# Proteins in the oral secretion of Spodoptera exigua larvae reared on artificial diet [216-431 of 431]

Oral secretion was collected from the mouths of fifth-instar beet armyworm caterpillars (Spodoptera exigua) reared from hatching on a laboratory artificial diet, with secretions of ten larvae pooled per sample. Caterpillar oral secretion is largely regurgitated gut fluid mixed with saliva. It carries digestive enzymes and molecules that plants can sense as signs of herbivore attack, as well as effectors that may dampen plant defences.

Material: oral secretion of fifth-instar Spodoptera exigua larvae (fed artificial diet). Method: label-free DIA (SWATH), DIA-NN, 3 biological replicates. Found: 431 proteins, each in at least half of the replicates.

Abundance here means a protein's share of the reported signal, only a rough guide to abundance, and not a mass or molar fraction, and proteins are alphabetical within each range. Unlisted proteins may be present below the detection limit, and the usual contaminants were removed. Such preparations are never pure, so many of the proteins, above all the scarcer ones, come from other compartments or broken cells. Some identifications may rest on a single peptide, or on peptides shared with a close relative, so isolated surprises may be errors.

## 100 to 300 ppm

| id | accession | description |
| --- | --- | --- |
| A0A060AFB6 | A0A060AFB6 |  |
| A0A077RU67 | A0A077RU67 |  |
| A0A2G2Y1M7 | A0A2G2Y1M7 |  |
| A0A2G3AKM8 | A0A2G3AKM8 |  |
| A0A2G3BK86 | A0A2G3BK86 |  |
| A0A3S2P3X8 | A0A3S2P3X8 |  |
| A0A6B7KPM0 | A0A6B7KPM0 | TLP-20 |
| A5YRF8 | A5YRF8 | Carboxylic ester hydrolase |
| apn1 | Q4G6A5 | Midgut class 1 aminopeptidase N |
| APN6 | A0A076VHN0 | Aminopeptidase |
| D3GDM6 | D3GDM6 | Carboxylic ester hydrolase |
| GSTS1 | H9NAT8 | glutathione transferase |
| HF086_004356 | A0A835GID2 | Superoxide dismutase [Cu-Zn] |
| HF086_010709 | A0A835G937 | Proteasome subunit alpha type |
| HF086_012161 | A0A835G430 | Fructose-bisphosphate aldolase |
| HF086_012913 | A0A835GK65 | Cytochrome c domain-containing protein |
| HF086_013429 | M4GVV8 | Aromatic-L-amino-acid decarboxylase |
| Hsp70 | R4V6T6 | Heat shock 70 kDa protein cognate 4 |
| HW555_000092 | A0A835GTS1 | Peroxisomal multifunctional enzyme type 2 |
| HW555_000302 | A0A835GTY3 | MBF2 |
| HW555_000389 | A0A835GV71 | Glyceraldehyde-3-phosphate dehydrogenase |
| HW555_000494 | A0A835GRP0 | Aldose 1-epimerase |
| HW555_000500 | A0A835LG91 | Proteasome subunit alpha type |
| HW555_001126 | A0A835GR79 | Uncharacterized protein |
| HW555_001388 | A0A835GQ11 | Malate dehydrogenase |
| HW555_001472 | A0A835GSL3 | Probable methylmalonate-semialdehyde/malonate-semialdehyde dehydrogenase [acylating], mitochondrial |
| HW555_001665 | A0A835GPT2 | Transferrin |
| HW555_001674 | A0A835GTK6 | Uncharacterized protein |
| HW555_001895 | A0A835LEY8 | Lipase domain-containing protein |
| HW555_002950 | A0A835GR66 | Glucose-methanol-choline oxidoreductase N-terminal domain-containing protein |
| HW555_003299 | A0A835GPA3 | Lactase-phlorizin hydrolase |
| HW555_003340 | A0A835L746 | C-type lectin domain-containing protein |
| HW555_003344 | A0A835GM69 | Peroxidase |
| HW555_003409 | A0A835L9B9 | cystathionine gamma-lyase |
| HW555_003555 | A0A835GLU7 | Indole-3-acetaldehyde oxidase |
| HW555_004089 | A0A835GIY1 | Uncharacterized protein |
| HW555_004291 | A0A835GLW3 | Uncharacterized protein |
| HW555_004568 | A0A835GJJ7 | trypsin |
| HW555_004570 | A0A835L7G3 | trypsin |
| HW555_005035 | A0A835L5T1 | Ileal sodium/bile acid cotransporter |
| HW555_005115 | A0A835GKF7 | Peptidase M14 domain-containing protein |
| HW555_005392 | A0A835LB85 | Carboxylic ester hydrolase |
| HW555_005651 | A0A835LAY5 | Aconitate hydratase |
| HW555_006154 | A0A835GF38 | Uncharacterized protein |
| HW555_006262 | A0A835GI44 | Serpin domain-containing protein |
| HW555_006651 | A0A835GEL3 | Angiotensin-converting enzyme |
| HW555_007007 | A0A835GFH6 | proteasome endopeptidase complex |
| HW555_007227 | A0A835L4K0 | GH16 domain-containing protein |
| HW555_007384 | A0A835GEF7 | Phosphatidylethanolamine binding protein |
| HW555_007608 | A0A835L3I1 | Lipase domain-containing protein |
| HW555_007896 | A0A835L281 | NodB homology domain-containing protein |
| HW555_007961 | A0A835GFA5 | Malic enzyme |
| HW555_008014 | A0A835GDB5 | Aminopeptidase |
| HW555_008043 | A0A835GBP2 | Peptidase S1 domain-containing protein |
| HW555_008102 | A0A835L3R9 | Uncharacterized protein |
| HW555_008664 | A0A835GEL7 | DNA/RNA non-specific endonuclease/pyrophosphatase/phosphodiesterase domain-containing protein |
| HW555_009122 | A0A835GAH7 | Aldehyde dehydrogenase domain-containing protein |
| HW555_009591 | A0A835L1P5 | Cytosolic fatty-acid binding proteins domain-containing protein |
| HW555_009638 | A0A835GAS3 | Uncharacterized protein |
| HW555_009653 | A0A835GAT5 | Uncharacterized protein |
| HW555_010317 | A0A835G9P1 | Peptidase M14 domain-containing protein |
| HW555_010340 | A0A835L1N4 | Midgut protein |
| HW555_010346 | A0A835GB98 | Acetyltransferase |
| HW555_010822 | A0A835KZF1 | Fumarylacetoacetase-like C-terminal domain-containing protein |
| HW555_011033 | A0A835G7U5 | Hemolymph juvenile hormone binding protein |
| HW555_011189 | A0A835G906 | Inosine/uridine-preferring nucleoside hydrolase domain-containing protein |
| HW555_011260 | A0A835G5R8 | glycerophosphodiester phosphodiesterase |
| HW555_011380 | A0A835G5D7 | Beta-hexosaminidase |
| HW555_011482 | A0A835KZY0 | Bifunctional purine biosynthesis protein ATIC |
| HW555_011511 | A0A835G8F9 | Carboxylic ester hydrolase |
| HW555_011562 | A0A835G7H9 | Peptidase S1 domain-containing protein |
| HW555_011880 | A0A835G658 | alpha-glucosidase |
| HW555_012012 | A0A835G5W8 | apyrase |
| HW555_012507 | A0A835KYZ9 | acylaminoacyl-peptidase |
| HW555_012575 | A0A835L0L2 | Galectin |
| HW555_012739 | A0A835G6H4 | glutathione transferase |
| HW555_012923 | A0A835KXH5 | Serine protease K12H4.7 |
| HW555_013719 | A0A835G2T7 | Beta-1,3-glucan-binding protein |
| HW555_014224 | A0A835G457 | Glucose-1-phosphatase |
| I0B5T4 | I0B5T4 | REPAT14 |
| I6T7S5 | I6T7S5 | SP1 |
| LOC118268330 | A0A2H1V328 | Peptidyl-prolyl cis-trans isomerase |
| LOC118272993 | A0A2H1WH36 | SFRICE_006072 |
| POX-J | A0A088MGW5 | POX-J |
| Q4W6G2 | Q4W6G2 |  |
| SFRICE_002914 | A0A2H1W7S4 | SFRICE_002914 |
| SFRICE_004796 | A0A2H1VQS7 | SFRICE_004796 |
| SFRICE_010347 | A0A2H1WSQ8 | SFRICE_010347 |
| SFRICE_010968 | A0A2H1WA13 | SFRICE_010968 |
| SFRICE_017429 | A0A2H1WE50 | SFRICE_017429 |
| SFRICE_021328 | A0A2H1VC77 | SFRICE_021328 |
| SFRICE_023513 | A0A2H1VSC8 | trypsin |
| SFRICE_024056 | A0A2H1WU03 | SFRICE_024056 |
| SOD | C3RSN1 | Superoxide dismutase [Cu-Zn] |

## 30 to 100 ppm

| id | protein id | protein |
| --- | --- | --- |
| A0A1B5GE57 | A0A1B5GE57 |  |
| A0A2G3CK40 | A0A2G3CK40 |  |
| A7BJ77 | A7BJ77 |  |
| APN5 | A0A076VDI4 | Aminopeptidase |
| CBR2 | U3LUX9 | NADH-cytochrome b5 reductase |
| chbp1 | A0A863CKP6 | Polycalin |
| dsRNase4 | A0A7D3SQ65 | DNA/RNA non-specific endonuclease |
| HF086_003891 | A0A835GPV4 | cystathionine gamma-lyase |
| HF086_005310 | I0B5V0 | REPAT30 |
| HF086_005554 | A0A835LF96 | Proteasome subunit beta |
| HF086_007261 | A0A835L2L0 | Eukaryotic translation initiation factor 3 subunit B |
| HF086_010423 | A0A835L2P7 | Aspartate aminotransferase |
| HF086_010523 | A0A835GE30 | Multifunctional fusion protein |
| HF086_012040 | I0B5U2 | REPAT22 |
| HF086_013446 | A0A835L574 | Adenosylhomocysteinase |
| HW555_000012 | A0A835GRQ3 | Ras-related protein Rab-23 |
| HW555_000294 | A0A835LBF1 | Proteasome subunit beta |
| HW555_000357 | A0A835L9T9 | Uncharacterized protein |
| HW555_001128 | A0A835GQ16 | Uncharacterized protein |
| HW555_001177 | A0A835GPP5 | Proteasome subunit beta |
| HW555_001316 | A0A835GT16 | Prolyl endopeptidase |
| HW555_001337 | A0A835LBB7 | Farnesoic acid O-methyl transferase domain-containing protein |
| HW555_001672 | A0A835LF30 | Uncharacterized protein |
| HW555_001728 | A0A835LA75 | Regucalcin |
| HW555_002140 | A0A835GPC3 | Protein mesh |
| HW555_002355 | A0A835L716 | Dipeptidase |
| HW555_002479 | A0A835LA53 | long-chain-fatty-acid--CoA ligase |
| HW555_002726 | A0A835L7N9 | Adenosine kinase |
| HW555_002843 | A0A835GPT8 | Superoxide dismutase [Cu-Zn] |
| HW555_002850 | A0A835L9W5 | Enolase |
| HW555_002864 | A0A835L6R7 | Beta-glucuronidase |
| HW555_003028 | A0A835L7E2 | Isocitrate dehydrogenase [NADP] |
| HW555_003793 | A0A835GKG8 | Medium-chain specific acyl-CoA dehydrogenase, mitochondrial |
| HW555_003977 | A0A835GMC5 | Glyoxylate reductase/hydroxypyruvate reductase |
| HW555_004182 | A0A835GIV4 | S-formylglutathione hydrolase |
| HW555_004189 | A0A835L5Q9 | Serpin domain-containing protein |
| HW555_004346 | A0A835GMP5 | Dehydrogenase/reductase SDR family member 4 |
| HW555_004361 | A0A835GMQ6 | Lipase |
| HW555_005649 | A0A835L792 | alpha-mannosidase |
| HW555_005735 | A0A835GIJ8 | Peptidase S1 domain-containing protein |
| HW555_006115 | A0A835GHN3 | CUB domain-containing protein |
| HW555_007170 | A0A835GDJ5 | Serpin domain-containing protein |
| HW555_007295 | A0A835GGC5 | Elongation factor 1-gamma |
| HW555_007318 | A0A835L2S9 | Tetraspanin |
| HW555_007349 | A0A835GGB5 | Prostaglandin reductase 1 |
| HW555_007479 | A0A835GG31 | Chitin-binding type-2 domain-containing protein |
| HW555_007699 | A0A835GFI9 | xanthine dehydrogenase |
| HW555_008045 | A0A835L232 | Nidogen |
| HW555_008335 | A0A835L1U2 | Papilin |
| HW555_008840 | A0A835GCB7 | Carboxylesterase type B domain-containing protein |
| HW555_009616 | A0A835GCR0 | 6-phosphogluconolactonase |
| HW555_009740 | A0A835GBZ2 | HTH psq-type domain-containing protein |
| HW555_010521 | A0A835L5K6 | Glucose-methanol-choline oxidoreductase N-terminal domain-containing protein |
| HW555_010656 | A0A835G925 | Aldehyde dehydrogenase domain-containing protein |
| HW555_010657 | A0A835GAA6 | Aldehyde dehydrogenase domain-containing protein |
| HW555_010912 | A0A835GAC6 | Uncharacterized protein |
| HW555_011191 | A0A835G7G8 | Inosine/uridine-preferring nucleoside hydrolase domain-containing protein |
| HW555_011953 | A0A835G826 | Lipase domain-containing protein |
| HW555_013250 | A0A835G220 | Carboxylic ester hydrolase |
| HW555_013251 | A0A835G3W0 | Carboxylesterase type B domain-containing protein |
| I0B5V6 | I0B5V6 | REPAT36 |
| LOC118266301 | A0A2H1V9N1 | SFRICE_012506 |
| LOC118274965 | Q8WQJ0 | Large ribosomal subunit protein P2 |
| LOC118277296 | A0A2H1WJT7 | 6-pyruvoyl tetrahydrobiopterin synthase |
| LOC118281274 | A0A2H1WNA6 | Calreticulin |
| LOC118281561 | A0A2H1V6Z8 | Pyruvate kinase |
| M4TAA6 | M4TAA6 | Odorant binding protein 6 |
| M9WMP0 | M9WMP0 | Carboxylic ester hydrolase |
| pep | A0A6B7KKU6 | PEP |
| Q5UVJ2 | Q5UVJ2 | Aminopeptidase N |
| SFRICE_000548 | A0A2H1VIJ7 | SFRICE_000548 |
| SFRICE_001796 | A0A2H1W273 | Bifunctional purine biosynthesis protein ATIC |
| SFRICE_006803 | A0A2H1V7R0 | SFRICE_006803 |
| SFRICE_007717 | A0A2H1WL06 | SFRICE_007717 |
| SFRICE_008455 | A0A2H1VEM5 | SFRICE_008455 |
| SFRICE_008906 | A0A2H1WT93 | Putative alpha-L-fucosidase |
| SFRICE_014208 | A0A2H1W8V4 | SFRICE_014208 |
| SFRICE_017178 | A0A2H1VH25 | SFRICE_017178 |
| SFRICE_023090 | A0A2H1VRD1 | SFRICE_023090 |
| SFRICE_025946 | A0A2H1VT83 | SFRICE_025946 |
| T-6 | C4PFX2 | trypsin |
| U5YK60 | U5YK60 | REVIP |
| W5B7W5 | W5B7W5 |  |

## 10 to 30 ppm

| gene name | accession | description |
| --- | --- | --- |
| A0A0X9I156 | A0A0X9I156 | Serine protease |
| HF086_012047 | I0B5T8 | REPAT18 |
| HW555_000625 | A0A835LB76 | Uncharacterized protein |
| HW555_001219 | A0A835GUM7 | Venom serine protease 34 |
| HW555_001351 | A0A835L844 | Probable hydroxyacid-oxoacid transhydrogenase, mitochondrial |
| HW555_002652 | A0A835GRU4 | Carboxylesterase type B domain-containing protein |
| HW555_002765 | A0A835GMR3 | Fumarylacetoacetase |
| HW555_004236 | A0A835GNL7 | Proteasome subunit beta |
| HW555_004360 | A0A835LCD4 | Lipase |
| HW555_004589 | A0A835GKS7 | Peptidase S1 domain-containing protein |
| HW555_005348 | A0A835L5K5 | Carboxylic ester hydrolase |
| HW555_005906 | A0A835GIY9 | Cytosol aminopeptidase domain-containing protein |
| HW555_006745 | A0A835GGG4 | Carboxylesterase type B domain-containing protein |
| HW555_006847 | A0A835GH54 | Exonuclease domain-containing protein |
| HW555_009245 | A0A835GBF4 | Carboxylic ester hydrolase |
| HW555_009291 | A0A835GBG8 | Cytochrome b5 heme-binding domain-containing protein |
| HW555_010891 | A0A835GA66 | Pyridoxal phosphate homeostasis protein |
| HW555_011688 | A0A835G4V3 | dihydropyrimidinase |
| HW555_011722 | A0A835KZP8 | Pyruvate kinase |
| HW555_011955 | A0A835G810 | Lipase domain-containing protein |
| HW555_013002 | A0A835G4U5 | Peptidoglycan-recognition protein |
| HW555_013474 | A0A835G422 | N-acetylneuraminate lyase |
| I0B5U6 | I0B5U6 | REPAT26 |
| LOC118268504 | A0A2H1V2G6 | phosphoserine transaminase |
| POX-C | A0A088MGF5 | thioredoxin-dependent peroxiredoxin |
| SFRICE_001575 | A0A2H1V6Z6 | SFRICE_001575 |
| SFRICE_010501 | A0A2H1WDE7 | SFRICE_010501 |
| SFRICE_020631 | A0A2H1X0I6 | SFRICE_020631 |

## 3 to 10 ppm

| id | accession | description |
| --- | --- | --- |
| A0A2G2ZI82 | A0A2G2ZI82 |  |
| A0A2G3C1R3 | A0A2G3C1R3 |  |
| HW555_003420 | A0A835GLI3 | Tripeptidyl-peptidase 2 |
| HW555_004712 | A0A835LBV9 | 4-aminobutyrate--2-oxoglutarate transaminase |
| HW555_005950 | A0A835GK72 | 2-hydroxyacyl-CoA lyase |
| HW555_007411 | A0A835GG65 | 3-hydroxyisobutyryl-CoA hydrolase, mitochondrial |
| HW555_007469 | A0A835GEA5 | Choline/carnitine acyltransferase domain-containing protein |
| HW555_008814 | A0A835GCE5 | Ig-like domain-containing protein |
| HW555_010813 | A0A835L167 | Major facilitator superfamily (MFS) profile domain-containing protein |
| HW555_013145 | A0A835G276 | Cadherin domain-containing protein |
| W5D003 | W5D003 |  |